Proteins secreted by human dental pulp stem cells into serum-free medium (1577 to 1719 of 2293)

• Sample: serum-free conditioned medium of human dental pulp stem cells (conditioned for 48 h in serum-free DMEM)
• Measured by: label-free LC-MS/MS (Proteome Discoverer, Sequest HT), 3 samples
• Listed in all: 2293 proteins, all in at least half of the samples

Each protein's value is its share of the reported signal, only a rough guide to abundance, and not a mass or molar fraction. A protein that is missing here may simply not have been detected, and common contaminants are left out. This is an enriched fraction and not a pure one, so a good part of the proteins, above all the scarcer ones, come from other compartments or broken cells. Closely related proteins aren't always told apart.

1577. PLAT – Tissue-type plasminogen activator [P00750]: 8.3 ppm, usual location: secreted and extracellular space
1578. FGF5 – Fibroblast growth factor 5 [P12034]: 8.3 ppm, usual location: secreted
1579. JMJD8 – JmjC domain-containing protein 8 [Q96S16]: 8.3 ppm, usual location: endoplasmic reticulum and cytoplasm
1580. HINT2 – Adenosine 5'-monophosphoramidase HINT2 [Q9BX68]: 8.3 ppm, usual location: mitochondrion
1581. RALA – Ras-related protein Ral-A [P11233]: 8.2 ppm, usual location: cell membrane and cleavage furrow
1582. SNRPC – U1 small nuclear ribonucleoprotein C [P09234]: 8.2 ppm, usual location: nucleus
1583. FUCA1 – Tissue alpha-L-fucosidase [P04066]: 8.2 ppm, usual location: lysosome
1584. PURA – Transcriptional activator protein Pur-alpha [Q00577]: 8.2 ppm, usual location: nucleus
1585. CPNE9 – Copine-9 [Q8IYJ1]: 8.2 ppm
1586. ADD3 – Gamma-adducin [Q9UEY8]: 8.2 ppm, usual location: cytoplasm and cytoskeleton
1587. TNFRSF1A – Tumor necrosis factor receptor superfamily member 1A [P19438]: 8.1 ppm, usual location: cell membrane and Golgi
1588. PFAS – Phosphoribosylformylglycinamidine synthase [O15067]: 8.1 ppm, usual location: cytoplasm
1589. RCC2 – Protein RCC2 [Q9P258]: 8.1 ppm, usual location: nucleus and nucleolus
1590. H3-7 – Histone H3-7 [Q5TEC6]: 8 ppm, usual location: nucleus and chromosome
1591. ARPC5L – Actin-related protein 2/3 complex subunit 5-like protein [Q9BPX5]: 8 ppm, usual location: cytoplasm and cytoskeleton
1592. OGN – Mimecan [P20774]: 8 ppm, usual location: secreted and extracellular space
1593. CTBP1 – C-terminal-binding protein 1 [Q13363]: 8 ppm, usual location: cytoplasm and nucleus
1594. DUSP3 – Dual specificity protein phosphatase 3 [P51452]: 8 ppm, usual location: nucleus and cytoplasm
1595. LRRFIP1 – Leucine-rich repeat flightless-interacting protein 1 [Q32MZ4]: 7.9 ppm, usual location: nucleus and cytoplasm
1596. YAP1 – Transcriptional coactivator YAP1 [P46937]: 7.9 ppm, usual location: cytoplasm and nucleus
1597. FAM20B – Glycosaminoglycan xylosylkinase [O75063]: 7.9 ppm, usual location: Golgi
1598. OSBP – Oxysterol-binding protein 1 [P22059]: 7.9 ppm, usual location: cytoplasm and cytosol
1599. MAPRE3 – Microtubule-associated protein RP/EB family member 3 [Q9UPY8]: 7.8 ppm, usual location: cytoplasm and cytoskeleton
1600. FAP – Prolyl endopeptidase FAP [Q12884]: 7.8 ppm, usual location: cell surface and cell membrane
1601. TRIM25 – E3 ubiquitin/ISG15 ligase TRIM25 [Q14258]: 7.8 ppm, usual location: cytoplasm and stress granule
1602. NIPSNAP3A – Protein NipSnap homolog 3A [Q9UFN0]: 7.8 ppm, usual location: cytoplasm and cytosol
1603. FAT4 – Protocadherin Fat 4 [Q6V0I7]: 7.8 ppm, usual location: membrane
1604. BZW1 – eIF5-mimic protein 2 [Q7L1Q6]: 7.8 ppm
1605. SEMA4B – Semaphorin-4B [Q9NPR2]: 7.8 ppm, usual location: membrane
1606. SORBS3 – Vinexin [O60504]: 7.8 ppm, usual location: cell junction and cytoplasm
1607. PSMD10 – 26S proteasome non-ATPase regulatory subunit 10 [O75832]: 7.7 ppm, usual location: cytoplasm and nucleus
1608. RCC1 – Regulator of chromosome condensation [P18754]: 7.7 ppm, usual location: nucleus and chromosome
1609. BUB3 – Mitotic checkpoint protein BUB3 [O43684]: 7.7 ppm, usual location: nucleus and chromosome
1610. HSPBP1 – Hsp70-binding protein 1 [Q9NZL4]: 7.7 ppm
1611. BLVRB – Flavin reductase (NADPH) [P30043]: 7.6 ppm, usual location: cytoplasm
1612. MAP1LC3A – Microtubule-associated protein 1 light chain 3 alpha [Q9H492]: 7.6 ppm, usual location: cytoplasmic vesicle and autophagosome membrane
1613. NT5DC1 – 5'-nucleotidase domain-containing protein 1 [Q5TFE4]: 7.6 ppm
1614. DCTN4 – Dynactin subunit 4 [Q9UJW0]: 7.6 ppm, usual location: cytoplasm and cytoskeleton
1615. SERPINB9 – Serpin B9 [P50453]: 7.6 ppm, usual location: cytoplasm
1616. VWA5A – von Willebrand factor A domain-containing protein 5A [O00534]: 7.6 ppm
1617. ANKRD13A – Ankyrin repeat domain-containing protein 13A [Q8IZ07]: 7.6 ppm, usual location: cell membrane and late endosome
1618. RPA1 – Replication protein A 70 kDa DNA-binding subunit [P27694]: 7.6 ppm, usual location: nucleus and pml body
1619. GNB2 – Guanine nucleotide-binding protein G(I)/G(S)/G(T) subunit beta-2 [P62879]: 7.6 ppm, usual location: cytoplasm and perinuclear region
1620. NMT1 – Glycylpeptide N-tetradecanoyltransferase 1 [P30419]: 7.5 ppm, usual location: cytoplasm and cytosol
1621. KYAT3 – Kynurenine--oxoglutarate transaminase 3 [Q6YP21]: 7.5 ppm
1622. ACYP1 – Acylphosphatase-1 [P07311]: 7.5 ppm
1623. KIFBP – KIF-binding protein [Q96EK5]: 7.4 ppm, usual location: cytoplasm and cytoskeleton
1624. RMDN3 – Regulator of microtubule dynamics protein 3 [Q96TC7]: 7.4 ppm, usual location: mitochondrion and cytoplasm
1625. UBQLN2 – Ubiquilin-2 [Q9UHD9]: 7.4 ppm, usual location: cytoplasm and nucleus
1626. PITRM1 – Presequence protease, mitochondrial [Q5JRX3]: 7.4 ppm, usual location: mitochondrion
1627. CIAPIN1 – Anamorsin [Q6FI81]: 7.4 ppm, usual location: cytoplasm and nucleus
1628. MAGOH – Protein mago nashi homolog [P61326]: 7.3 ppm, usual location: nucleus and cytoplasm
1629. ASNS – Asparagine synthetase [glutamine-hydrolyzing] [P08243]: 7.3 ppm
1630. ATP1A1 – Sodium/potassium-transporting ATPase subunit alpha-1 [P05023]: 7.3 ppm, usual location: cell membrane and basolateral cell membrane
1631. UBFD1 – Ubiquitin domain-containing protein UBFD1 [O14562]: 7.3 ppm
1632. FUT11 – GDP-fucose protein O-fucosyltransferase 4 [Q495W5]: 7.3 ppm, usual location: endoplasmic reticulum
1633. CNPY4 – Protein canopy homolog 4 [Q8N129]: 7.3 ppm, usual location: secreted
1634. LSM6 – U6 snRNA-associated Sm-like protein LSm6 [P62312]: 7.3 ppm, usual location: cytoplasm and nucleus
1635. C1QTNF5 – Complement C1q tumor necrosis factor-related protein 5 [Q9BXJ0]: 7.3 ppm, usual location: secreted
1636. DKC1 – H/ACA ribonucleoprotein complex subunit DKC1 [O60832]: 7.2 ppm, usual location: nucleus and nucleolus
1637. ANGPTL4 – Angiopoietin-related protein 4 [Q9BY76]: 7.2 ppm, usual location: secreted and extracellular space
1638. NAA25 – N-alpha-acetyltransferase 25, NatB auxiliary subunit [Q14CX7]: 7.2 ppm, usual location: cytoplasm
1639. DIABLO – Diablo IAP-binding mitochondrial protein [Q9NR28]: 7.2 ppm, usual location: mitochondrion and cytoplasm
1640. GSTK1 – Glutathione S-transferase kappa 1 [Q9Y2Q3]: 7.2 ppm, usual location: peroxisome
1641. NUDT9 – ADP-ribose pyrophosphatase, mitochondrial [Q9BW91]: 7.2 ppm, usual location: mitochondrion
1642. GAL3ST4 – Galactose-3-O-sulfotransferase 4 [Q96RP7]: 7.2 ppm, usual location: Golgi
1643. SNRPF – Small nuclear ribonucleoprotein F [P62306]: 7.1 ppm, usual location: cytoplasm and cytosol
1644. UBE2L6 – Ubiquitin/ISG15-conjugating enzyme E2 L6 [O14933]: 7.1 ppm
1645. ACIN1 – Apoptotic chromatin condensation inducer in the nucleus [Q9UKV3]: 7.1 ppm, usual location: nucleus and nucleoplasm
1646. LRRC47 – Leucine-rich repeat-containing protein 47 [Q8N1G4]: 7.1 ppm
1647. NEU1 – Sialidase-1 [Q99519]: 7.1 ppm, usual location: lysosome and cell membrane
1648. SAFB – Scaffold attachment factor B1 [Q15424]: 7.1 ppm, usual location: nucleus
1649. NHERF1 – Na(+)/H(+) exchange regulatory cofactor NHE-RF1 [O14745]: 7 ppm, usual location: cytoplasm and apical cell membrane
1650. ENSEMBL:ENSBTAP00000011227 – (Bos taurus) 15 kDa protein: 7 ppm
1651. COL15A1 – Collagen alpha-1(XV) chain [P39059]: 7 ppm, usual location: secreted and extracellular space
1652. PIK3IP1 – Phosphoinositide-3-kinase-interacting protein 1 [Q96FE7]: 7 ppm, usual location: cell membrane
1653. CSTF1 – Cleavage stimulation factor subunit 1 [Q05048]: 7 ppm, usual location: nucleus
1654. ZRANB2 – Zinc finger Ran-binding domain-containing protein 2 [O95218]: 6.9 ppm, usual location: nucleus
1655. HYPK – Huntingtin-interacting protein K [Q9NX55]: 6.9 ppm, usual location: nucleus and cytoplasm
1656. CACNA2D1 – Voltage-dependent calcium channel subunit alpha-2/delta-1 [P54289]: 6.9 ppm, usual location: membrane and cell membrane
1657. CHMP3 – Charged multivesicular body protein 3 [Q9Y3E7]: 6.9 ppm, usual location: cytoplasm and cytosol
1658. CAD – Multifunctional protein CAD [P27708]: 6.8 ppm, usual location: cytoplasm and nucleus
1659. SUGT1 – Protein SGT1 homolog [Q9Y2Z0]: 6.8 ppm, usual location: cytoplasm and nucleus
1660. MME – Neprilysin [P08473]: 6.8 ppm, usual location: cell membrane
1661. NT5C – 5'(3')-deoxyribonucleotidase, cytosolic type [Q8TCD5]: 6.8 ppm, usual location: cytoplasm
1662. PLEK – Pleckstrin [P08567]: 6.8 ppm
1663. RPA2 – Replication protein A 32 kDa subunit [P15927]: 6.8 ppm, usual location: nucleus and pml body
1664. NAGLU – Alpha-N-acetylglucosaminidase [P54802]: 6.8 ppm, usual location: lysosome
1665. SRRT – Serrate RNA effector molecule homolog [Q9BXP5]: 6.7 ppm, usual location: nucleus and nucleoplasm
1666. MRTO4 – mRNA turnover protein 4 homolog [Q9UKD2]: 6.7 ppm, usual location: nucleus and nucleolus
1667. OVCA2 – Esterase OVCA2 [Q8WZ82]: 6.7 ppm
1668. LYPLA2 – Acyl-protein thioesterase 2 [O95372]: 6.7 ppm, usual location: cytoplasm
1669. COL9A1 – Collagen alpha-1(IX) chain [P20849]: 6.6 ppm, usual location: secreted and extracellular space
1670. CNTN1 – Contactin-1 [Q12860]: 6.6 ppm, usual location: cell membrane
1671. IPO9 – Importin-9 [Q96P70]: 6.6 ppm, usual location: cytoplasm and nucleus
1672. SERPINB7 – Serpin B7 [O75635]: 6.6 ppm, usual location: cytoplasm
1673. OAT – Ornithine aminotransferase, mitochondrial [P04181]: 6.6 ppm, usual location: mitochondrion
1674. TRIP6 – Thyroid receptor-interacting protein 6 [Q15654]: 6.5 ppm, usual location: cytoplasm and cytoskeleton
1675. BCAT2 – Branched-chain-amino-acid aminotransferase, mitochondrial [O15382]: 6.5 ppm, usual location: mitochondrion
1676. IFI35 – Interferon-induced 35 kDa protein [P80217]: 6.5 ppm, usual location: cytoplasm and nucleus
1677. VPS4B – Vacuolar protein sorting-associated protein 4B [O75351]: 6.5 ppm, usual location: late endosome membrane
1678. ADAMTS12 – A disintegrin and metalloproteinase with thrombospondin motifs 12 [P58397]: 6.5 ppm, usual location: secreted and extracellular space
1679. NXN – Nucleoredoxin [Q6DKJ4]: 6.5 ppm, usual location: cytoplasm and cytosol
1680. CPNE3 – Copine-3 [O75131]: 6.5 ppm, usual location: nucleus and cytoplasm
1681. QSOX2 – Sulfhydryl oxidase 2 [Q6ZRP7]: 6.5 ppm, usual location: membrane and secreted
1682. ETHE1 – Persulfide dioxygenase ETHE1, mitochondrial [O95571]: 6.5 ppm, usual location: cytoplasm and nucleus
1683. COLGALT1 – Procollagen galactosyltransferase 1 [Q8NBJ5]: 6.4 ppm, usual location: endoplasmic reticulum
1684. DDRGK1 – DDRGK domain-containing protein 1 [Q96HY6]: 6.4 ppm, usual location: endoplasmic reticulum
1685. STAU1 – Double-stranded RNA-binding protein Staufen homolog 1 [O95793]: 6.3 ppm, usual location: cytoplasm and rough endoplasmic reticulum
1686. LACTB2 – Endoribonuclease LACTB2 [Q53H82]: 6.3 ppm, usual location: mitochondrion
1687. RPL19 – Large ribosomal subunit protein eL19 [P84098]: 6.3 ppm, usual location: cytoplasm
1688. YARS1 – Tyrosine--tRNA ligase, cytoplasmic [P54577]: 6.3 ppm, usual location: cytoplasm and nucleus
1689. LSAMP – Limbic system-associated membrane protein [Q13449]: 6.2 ppm, usual location: cell membrane
1690. FARSA – Phenylalanine--tRNA ligase alpha subunit [Q9Y285]: 6.2 ppm, usual location: cytoplasm
1691. MYO1B – Unconventional myosin-Ib [O43795]: 6.2 ppm
1692. TOLLIP – Toll-interacting protein [Q9H0E2]: 6.1 ppm, usual location: cytoplasm and endosome
1693. AKR1C3 – Aldo-keto reductase family 1 member C3 [P42330]: 6.1 ppm, usual location: cytoplasm
1694. TOM1L2 – TOM1-like protein 2 [Q6ZVM7]: 6 ppm
1695. STAMBP – STAM-binding protein [O95630]: 6 ppm, usual location: nucleus and membrane
1696. ILK – Scaffold protein ILK [Q13418]: 6 ppm, usual location: cell junction and focal adhesion
1697. EHD3 – EH domain-containing protein 3 [Q9NZN3]: 6 ppm, usual location: recycling endosome membrane and cell membrane
1698. AMPD2 – AMP deaminase 2 [Q01433]: 5.9 ppm
1699. DAZAP1 – DAZ-associated protein 1 [Q96EP5]: 5.9 ppm, usual location: cytoplasm and nucleus
1700. EIF2S2 – Eukaryotic translation initiation factor 2 subunit 2 [P20042]: 5.9 ppm, usual location: cytoplasm and cytosol
1701. NUDT3 – Diphosphoinositol polyphosphate phosphohydrolase 1 [O95989]: 5.9 ppm, usual location: cytoplasm and nucleus
1702. ZFPL1 – Zinc finger protein-like 1 [O95159]: 5.9 ppm, usual location: Golgi
1703. TFRC – Transferrin receptor protein 1 [P02786]: 5.9 ppm, usual location: cell membrane and melanosome
1704. WASF2 – Actin-binding protein WASF2 [Q9Y6W5]: 5.9 ppm, usual location: cytoplasm and cytoskeleton
1705. FHL3 – Four and a half LIM domains protein 3 [Q13643]: 5.9 ppm, usual location: nucleus and cytoplasm
1706. APPL2 – DCC-interacting protein 13-beta [Q8NEU8]: 5.9 ppm, usual location: early endosome membrane and nucleus
1707. IGSF8 – Immunoglobulin superfamily member 8 [Q969P0]: 5.9 ppm, usual location: cell membrane
1708. DCUN1D1 – DCN1-like protein 1 [Q96GG9]: 5.8 ppm, usual location: nucleus and cytoplasm
1709. IDUA – Alpha-L-iduronidase [P35475]: 5.8 ppm, usual location: lysosome
1710. MAN1A2 – Mannosyl-oligosaccharide 1,2-alpha-mannosidase IB [O60476]: 5.8 ppm, usual location: Golgi
1711. SPON1 – Spondin-1 [Q9HCB6]: 5.8 ppm, usual location: secreted and extracellular space
1712. RPS24 – Small ribosomal subunit protein eS24 [P62847]: 5.8 ppm, usual location: cytoplasm and nucleus
1713. MCM5 – DNA replication licensing factor MCM5 [P33992]: 5.7 ppm, usual location: nucleus and chromosome
1714. TRAP1 – Heat shock protein 75 kDa, mitochondrial [Q12931]: 5.7 ppm, usual location: mitochondrion
1715. RPS14 – Small ribosomal subunit protein uS11 [P62263]: 5.7 ppm, usual location: cytoplasm and nucleus
1716. UPF1 – Regulator of nonsense transcripts 1 [Q92900]: 5.7 ppm, usual location: cytoplasm and p-body
1717. MCM3 – DNA replication licensing factor MCM3 [P25205]: 5.7 ppm, usual location: nucleus and chromosome
1718. RPRD1B – Regulation of nuclear pre-mRNA domain-containing protein 1B [Q9NQG5]: 5.7 ppm, usual location: nucleus
1719. AASDHPPT – L-aminoadipate-semialdehyde dehydrogenase-phosphopantetheinyl transferase [Q9NRN7]: 5.7 ppm, usual location: cytoplasm and cytosol